**Oryza sativa Os05g0595400 – Nucleoside diphosphate kinase [Q5TKF4]**

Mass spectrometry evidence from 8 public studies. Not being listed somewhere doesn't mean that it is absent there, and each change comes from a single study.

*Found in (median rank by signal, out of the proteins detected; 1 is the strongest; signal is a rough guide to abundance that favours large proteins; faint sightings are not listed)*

seed; rank 370 of 6000 (1 study)
shoot; rank 440 of 4300 (1 study)
shoot (Oryza sativa with Rhizoctonia solani); rank 440 of 4300 (1 study)
leaf; rank 600 of 7500 (5 studies, 150 to 1300)
seedling; rank 470 of 4200 (1 study)
leaf (Oryza sativa with Schizotetranychus oryzae); rank 350 of 510 (1 study)

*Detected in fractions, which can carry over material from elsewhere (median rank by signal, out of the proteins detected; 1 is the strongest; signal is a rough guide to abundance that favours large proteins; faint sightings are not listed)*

shoot, extracellular vesicles (Oryza sativa with Rhizoctonia solani); rank 430 of 3300 (1 study)
shoot, extracellular vesicles; rank 610 of 3900 (1 study)

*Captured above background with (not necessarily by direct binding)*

pull-downs from native extracts of 2-week-old rice seedlings | pull-down from GPX1-overexpressing line vs wild type | 2.8× (n=3)

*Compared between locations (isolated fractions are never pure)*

Oryza sativa | seed vs leaf | 1.6× lower (n=3)